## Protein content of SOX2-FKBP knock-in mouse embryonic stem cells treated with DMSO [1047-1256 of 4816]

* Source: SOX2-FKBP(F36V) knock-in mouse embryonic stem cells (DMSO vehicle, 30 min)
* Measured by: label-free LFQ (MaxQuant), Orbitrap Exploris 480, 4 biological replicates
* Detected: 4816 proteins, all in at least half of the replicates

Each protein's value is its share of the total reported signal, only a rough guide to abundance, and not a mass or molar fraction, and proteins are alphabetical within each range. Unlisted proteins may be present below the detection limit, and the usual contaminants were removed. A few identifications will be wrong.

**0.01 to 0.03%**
* Acaa1a 3-ketoacyl-CoA thiolase A, peroxisomal
* Acaa2 3-ketoacyl-CoA thiolase, mitochondrial
* Adrm1 Proteasomal ubiquitin receptor ADRM1
* Ak1 Adenylate kinase isoenzyme 1
* Aldh16a1 Aldehyde dehydrogenase family 16 member A1
* Aldh18a1 Delta-1-pyrroline-5-carboxylate synthase
* Aldh9a1 4-trimethylaminobutyraldehyde dehydrogenase
* Anxa7 Annexin A7
* Ap1g1 AP-1 complex subunit gamma-1
* Ap2a1 AP-2 complex subunit alpha-1
* Arl6ip1 ADP-ribosylation factor-like protein 6-interacting protein 1
* Arpc2 Actin-related protein 2/3 complex subunit 2
* Arpc5 Actin-related protein 2/3 complex subunit 5
* Arpp19 cAMP-regulated phosphoprotein 19
* Atp5mc2/Atp5mc1/Atp5mc3 ATP synthase F(0) complex subunit C2, mitochondrial
* Atp5mk ATP synthase F(0) complex subunit k, mitochondrial
* Atp6v1e1 V-type proton ATPase subunit E 1
* Atp6v1g1 V-type proton ATPase subunit G 1
* Atp6v1h V-type proton ATPase subunit H
* Blvrb Flavin reductase (NADPH)
* Bola2 BolA-like protein 2
* Brix1 Ribosome biogenesis protein BRX1 homolog
* Cat Catalase
* Cbr1 Carbonyl reductase [NADPH] 1
* Ccdc124 Coiled-coil domain-containing protein 124
* Cdh1 Cadherin-1
* Cdk4 Cyclin-dependent kinase 4
* Cenpc Centromere protein C
* Chmp1a Charged multivesicular body protein 1a
* Chmp4b Charged multivesicular body protein 4b
* Ckmt1 Creatine kinase U-type, mitochondrial
* Cmtm7 CKLF-like MARVEL transmembrane domain-containing protein 7
* Cnpy4 Protein canopy homolog 4
* Cobl Protein cordon-bleu
* Cpsf6 Cleavage and polyadenylation specificity factor subunit 6
* Cpt1a Carnitine O-palmitoyltransferase 1, liver isoform
* Csrp1 Cysteine and glycine-rich protein 1
* Ctcf Transcriptional repressor CTCF
* Dcakd Dephospho-CoA kinase domain-containing protein
* Dctpp1 dCTP pyrophosphatase 1
* Ddx42 ATP-dependent RNA helicase DDX42
* Ddx6 Probable ATP-dependent RNA helicase DDX6
* Dlat Dihydrolipoyllysine-residue acetyltransferase component of pyruvate dehydrogenase complex, mitochondrial
* Dld Dihydrolipoyl dehydrogenase, mitochondrial
* Dnajb11 DnaJ homolog subfamily B member 11
* Dnajb6 DnaJ homolog subfamily B member 6
* Dnajc9 DnaJ homolog subfamily C member 9
* Dnm1l Dynamin-1-like protein
* Dnmt1 DNA (cytosine-5)-methyltransferase 1
* Emd Emerin
* Enah Protein enabled homolog
* Epb41 Protein 4.1
* Eppk1 Epiplakin
* Erp44 Endoplasmic reticulum resident protein 44
* Etfb Electron transfer flavoprotein subunit beta
* Fkbp5 Peptidyl-prolyl cis-trans isomerase FKBP5
* Frg1 Protein FRG1
* FRRS1 Ferric-chelate reductase 1
* G6pdx Glucose-6-phosphate 1-dehydrogenase X
* Galk1 Galactokinase
* Gga2 ADP-ribosylation factor-binding protein GGA2
* Gmppb Mannose-1-phosphate guanylyltransferase catalytic subunit beta
* Gna13 Guanine nucleotide-binding protein subunit alpha-13
* Gnb2 Guanine nucleotide-binding protein G(I)/G(S)/G(T) subunit beta-2
* Gpx1 Glutathione peroxidase 1
* Grhpr Glyoxylate reductase/hydroxypyruvate reductase
* Gtf2f2 General transcription factor IIF subunit 2
* Gtf3c1 General transcription factor 3C polypeptide 1
* Hars1 Histidine--tRNA ligase, cytoplasmic
* Hdgfl2 Hepatoma-derived growth factor-related protein 2
* Hebp1 Heme-binding protein 1
* Hk1 Hexokinase-1
* Hmga2 High mobility group protein HMGI-C
* Hnrnph2 Heterogeneous nuclear ribonucleoprotein H2
* Hnrnpul1 Heterogeneous nuclear ribonucleoprotein U-like protein 1
* Hnrnpul2 Heterogeneous nuclear ribonucleoprotein U-like protein 2
* Ik Protein Red
* Impact Protein IMPACT
* Isyna1 Inositol-3-phosphate synthase 1
* Itga6 Integrin alpha-6
* Kif22 Kinesin-like protein KIF22
* Kpna3 Importin subunit alpha-4
* Krt8 Keratin, type II cytoskeletal 8
* Lmnb2 Lamin-B2
* Lsm8 U6 snRNA-associated Sm-like protein LSm8
* Lta4h Leukotriene A-4 hydrolase
* M6pr Cation-dependent mannose-6-phosphate receptor
* Mad2l1 Mitotic spindle assembly checkpoint protein MAD2A
* Mat2b Methionine adenosyltransferase 2 subunit beta
* Mtap S-methyl-5'-thioadenosine phosphorylase
* Mtf2 Metal-response element-binding transcription factor 2
* Mtrex Exosome RNA helicase MTR4
* Myl12b/Myl9 Myosin regulatory light chain 12B
* Nans N-acetylneuraminate-9-phosphate synthase
* Nat10 RNA cytidine acetyltransferase
* Ncapd2 Condensin complex subunit 1
* Ncaph Condensin complex subunit 2
* Nherf1 Na(+)/H(+) exchange regulatory cofactor NHE-RF1
* Nip7 60S ribosome subunit biogenesis protein NIP7 homolog
* Noc2l Nucleolar complex protein 2 homolog
* Nomo1 BOS complex subunit NOMO1
* Nop10 H/ACA ribonucleoprotein complex subunit 3
* Nop14 Nucleolar protein 14
* Nsmce3 Non-structural maintenance of chromosomes element 3 homolog
* Nub1 NEDD8 ultimate buster 1
* Nucb1 Nucleobindin-1
* Nudcd2 NudC domain-containing protein 2
* Numa1 Nuclear mitotic apparatus protein 1
* Nup107 Nuclear pore complex protein Nup107
* Nup155 Nuclear pore complex protein Nup155
* Nup54 Nuclear pore complex protein Nup54
* Nup98 Nuclear pore complex protein Nup98-Nup96
* Nxf1 Nuclear RNA export factor 1
* Ogdh 2-oxoglutarate dehydrogenase complex component E1
* Ogt UDP-N-acetylglucosamine--peptide N-acetylglucosaminyltransferase 110 kDa subunit
* Ostf1 Osteoclast-stimulating factor 1
* Pafah1b1 Platelet-activating factor acetylhydrolase IB subunit beta
* Pbdc1 Protein PBDC1
* Pdcd11 Protein RRP5 homolog
* Pdcd6 Programmed cell death protein 6
* Pelp1 Proline-, glutamic acid- and leucine-rich protein 1
* Pfkm ATP-dependent 6-phosphofructokinase, muscle type
* Pgm3 Phosphoacetylglucosamine mutase
* Picalm Phosphatidylinositol-binding clathrin assembly protein
* Pin4 Peptidyl-prolyl cis-trans isomerase NIMA-interacting 4
* Plrg1 Pleiotropic regulator 1
* Poldip3 Polymerase delta-interacting protein 3
* Polr2b DNA-directed RNA polymerase II subunit RPB2
* Polr2e DNA-directed RNA polymerases I, II, and III subunit RPABC1
* Por NADPH--cytochrome P450 reductase
* Ppp5c Serine/threonine-protein phosphatase 5
* Prpf3 U4/U6 small nuclear ribonucleoprotein Prp3
* Prpsap2 Phosphoribosyl pyrophosphate synthase-associated protein 2
* Prrc2c Protein PRRC2C
* Psme3 Proteasome activator complex subunit 3
* Pycr2 Pyrroline-5-carboxylate reductase 2
* Q9D937 Uncharacterized protein C11orf98 homolog
* Qki KH domain-containing RNA-binding protein QKI
* Rab18 Ras-related protein Rab-18
* Rab8a Ras-related protein Rab-8A
* Rae1 mRNA export factor
* Rangap1 Ran GTPase-activating protein 1
* Rpa2 Replication protein A 32 kDa subunit
* Rrp7a Ribosomal RNA-processing protein 7 homolog A
* Sall1 Sal-like protein 1
* Sall4 Sal-like protein 4
* Sar1a Small COPII coat GTPase SAR1A
* Sar1b Small COPII coat GTPase SAR1B
* Scd1 Acyl-CoA desaturase 1
* Sec13 Protein SEC13 homolog
* Sec23a Protein transport protein Sec23A
* Sec31a Protein transport protein Sec31A
* Sec62 Translocation protein SEC62
* Serpinb6 Serpin B6
* Sfr1 Swi5-dependent recombination DNA repair protein 1 homolog
* Sharpin Sharpin
* Slc12a7 Solute carrier family 12 member 7
* Slc2a1 Solute carrier family 2, facilitated glucose transporter member 1
* Smarca4 SWI/SNF-related matrix-associated actin-dependent regulator of chromatin subfamily A member 4
* Smarce1 SWI/SNF-related matrix-associated actin-dependent regulator of chromatin subfamily E member 1
* Smndc1 Survival of motor neuron-related-splicing factor 30
* Snw1 SNW domain-containing protein 1
* Snx12 Sorting nexin-12
* Srpk1 SRSF protein kinase 1
* Ssbp1 Single-stranded DNA-binding protein, mitochondrial
* Suclg1 Succinate--CoA ligase [ADP/GDP-forming] subunit alpha, mitochondrial
* Suz12 Polycomb protein Suz12
* Tbl3 Transducin beta-like protein 3
* Tcerg1 Transcription elongation regulator 1
* Thop1 Thimet oligopeptidase
* Thumpd1 THUMP domain-containing protein 1
* Timm50 Mitochondrial import inner membrane translocase subunit TIM50
* Tjp2 Tight junction protein 2
* Tomm20 Mitochondrial import receptor subunit TOM20 homolog
* Tomm70 Mitochondrial import receptor subunit TOM70
* Tpp1 Tripeptidyl-peptidase 1
* Tpp2 Tripeptidyl-peptidase 2
* Trip12 E3 ubiquitin-protein ligase TRIP12
* Ttc4 Tetratricopeptide repeat protein 4
* Twf1 Twinfilin-1
* Txndc12 Thioredoxin domain-containing protein 12
* Txndc17 Thioredoxin domain-containing protein 17
* Txndc5 Thioredoxin domain-containing protein 5
* Ubap2 Ubiquitin-associated protein 2
* Ube2m NEDD8-conjugating enzyme Ubc12
* Ube2v1 Ubiquitin-conjugating enzyme E2 variant 1
* Ubl4a Ubiquitin-like protein 4A
* Ufc1 Ubiquitin-fold modifier-conjugating enzyme 1
* Uggt1 UDP-glucose:glycoprotein glucosyltransferase 1
* Uhrf1 E3 ubiquitin-protein ligase UHRF1
* Uqcrb Cytochrome b-c1 complex subunit 7
* Uqcrfs1 Cytochrome b-c1 complex subunit Rieske, mitochondrial
* Uqcrh Cytochrome b-c1 complex subunit 6, mitochondrial
* Usp14 Ubiquitin carboxyl-terminal hydrolase 14
* Usp38 Ubiquitin carboxyl-terminal hydrolase 38
* Usp9x Ubiquitin carboxyl-terminal hydrolase 9X
* Utp15 U3 small nucleolar RNA-associated protein 15 homolog
* Utp18 U3 small nucleolar RNA-associated protein 18 homolog
* Utp4 U3 small nucleolar RNA-associated protein 4 homolog
* Vat1 Synaptic vesicle membrane protein VAT-1 homolog
* Vps26a Vacuolar protein sorting-associated protein 26A
* Vps29 Vacuolar protein sorting-associated protein 29
* Wbp2 WW domain-binding protein 2
* Wdr18 WD repeat-containing protein 18
* Wdr76 WD repeat-containing protein 76
* Xpnpep1 Xaa-Pro aminopeptidase 1
* Zc3h13 Zinc finger CCCH domain-containing protein 13
* Zfp62 Zinc finger protein 62
* Znf638 Zinc finger protein 638
* Zwint Outer kinetochore KNL1 complex subunit ZWINT